## Mus musculus Gna14 (Guanine nucleotide-binding protein subunit alpha-14)

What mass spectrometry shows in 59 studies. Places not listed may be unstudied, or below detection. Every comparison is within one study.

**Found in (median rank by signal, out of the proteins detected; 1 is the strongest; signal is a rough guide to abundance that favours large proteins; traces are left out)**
* mast cells: #1300 of 6600 (1 study)
* intestinal organoids: #1200 of 4600 (1 study)
* intestinal epithelial cells: #1500 of 7300 (1 study)
* colon epithelium (Mus musculus with Citrobacter rodentium): #1500 of 6300 (1 study)
* testis: #1700 of 7200 (5 studies, 1400 to 3400)
* pancreas: #1900 of 7400 (2 studies, 1300 to 2400)
* colon epithelial cells: #1900 of 5800 (4 studies, 1400 to 2200)
* peripheral nerve: #1700 of 2900 (1 study)
* sciatic nerve: #2500 of 6400 (5 studies, 1700 to 4200)
* blood basophils: #1900 of 3700 (1 study)
* ovary: #2900 of 6900 (2 studies, 1600 to 4200)
* colon: #3300 of 8200 (4 studies, 3100 to 4100)
* distal colon: #2900 of 6000 (1 study)
* lung: #3800 of 8200 (4 studies, 3600 to 4400)
* hippocampal neurons: #3900 of 8000 (1 study)
* kidney tubules: #3500 of 6100 (2 studies, 3300 to 3800)
* spinal cord macrophages: #4400 of 8400 (1 study)
* kidney: #3900 of 6200 (10 studies, middle half 3600 to 4700)
* proximal colon: #3900 of 5900 (1 study)
* large intestine: #4400 of 7300 (1 study)
* embryonic stem cells: #4400 of 7200 (1 study)
* subcutaneous adipose tissue: #4900 of 8700 (1 study)
* brown adipose tissue: #4700 of 7900 (1 study)
* microglia: #4600 of 7400 (1 study)
* liver: #5300 of 7900 (4 studies, 3500 to 6800)

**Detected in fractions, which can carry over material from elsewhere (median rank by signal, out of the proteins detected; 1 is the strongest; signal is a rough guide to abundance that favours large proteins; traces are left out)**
* striatum, synaptosomes: #320 of 7800 (1 study)
* bone marrow, membranes: #360 of 8900 (1 study)

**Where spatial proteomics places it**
* plasma membrane: E14TG2a cells

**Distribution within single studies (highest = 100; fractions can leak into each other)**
* kidney 100, liver 45, brain 22
* dorsal root ganglion 100, sciatic nerve 98, dorsal spinal cord 44
* fractions of 4T1 cells: blebbisomes 100

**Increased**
* B cells purified from lymph nodes of adult C57BL/6 mice; anti-CD40 (40 h) vs naive: 3.4x (n=3)
* B cells purified from lymph nodes of adult C57BL/6 mice; anti-CD40 + IL-4 (40 h) vs naive: 19x (n=3)
* B cells purified from lymph nodes of adult C57BL/6 mice; anti-IgM (40 h) vs naive: 3.3x (n=3)
* B cells purified from lymph nodes of adult C57BL/6 mice; anti-IgM + anti-CD40 + IL-4 (40 h) vs naive: 7.6x (n=3)
* B cells purified from lymph nodes of adult C57BL/6 mice; anti-IgM + IL-4 (40 h) vs naive: 13x (n=3)
* isolated colonic epithelial cells of mice; epithelial Dhps deletion vs floxed control, both infected with Citrobacter rodentium: 6.6x (n=3)
* EpCAM+ colonic epithelial cells sorted from distal colon of C57BL/6 mice; wild-type C. rodentium-attached cells (6 dpi) vs uninfected: 1.4x (n=3)
* EpCAM+ colonic epithelial cells sorted from distal colon of C57BL/6 mice; CRM12 C. rodentium-attached cells (6 dpi) vs uninfected: 1.4x (n=3)
* distal colon of mice; treated vs untreated: 2.1x (n=8)
* intestinal epithelial cells isolated from the colon of mice; wild-type Citrobacter rodentium infection vs uninfected: 1.4x (n=2)
* cultured primary mouse mast cells; IgE, IL-4 and IL-33 vs untreated: 1.6x (n=4)
* neural retina of mice at postnatal day 18; rd10 (vehicle-treated) vs normal C57BL/6J: 1.7x (n=4)
* proximal colon of mice; treated vs untreated: 3x (n=8)
* testes of adult mice; Mov10l1 conditional knockout vs littermate control: 2.4x (n=5)

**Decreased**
* FACS-sorted blood progenitor cells from mice; GATA-2 -77 enhancer mutant vs wild type: 5.6x (n=3)
* cytoplasmic fraction of bone marrow cells from INR leukemic mice co-cultured with bone marrow endothelial cells; Compound 27 Elovl1 inhibitor (5 days) vs vehicle: 1.5x (n=3)
* membrane fraction of bone marrow cells from INR leukemic mice co-cultured with bone marrow endothelial cells; Compound 27 Elovl1 inhibitor (7 days) vs vehicle: 2.1x (n=3)
* hippocampus of 10-week-old male mice; CMTR1 conditional knockout (Emx1-Cre) vs wild type: 1.4x (n=4)
* liver of mice; high-fat diet vs normal chow diet: 2x (n=8)

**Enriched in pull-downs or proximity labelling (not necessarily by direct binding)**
* primary hippocampal neurons from wild-type neonatal mice cultured to DIV12, biotinylated by antibody-guided proximity labeling; anti-IgLON5 antibody-induced IgLON5 cluster proximity labeling vs control IgG labeling: 4.1x (n=4)

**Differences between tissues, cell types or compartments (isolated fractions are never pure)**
* Mus musculus; dorsal spinal cord vs dorsal root ganglia: 2.1x lower (n=6)
* Mus musculus; cranial vs spinal motor neurons, both untreated at 0 h: 2.4x higher (n=2)
* Mus musculus; kidney vs brain: 4.5x higher (n=2)
* mouse neural stem cells; nucleus vs whole cell input: 2.1x higher (n=4)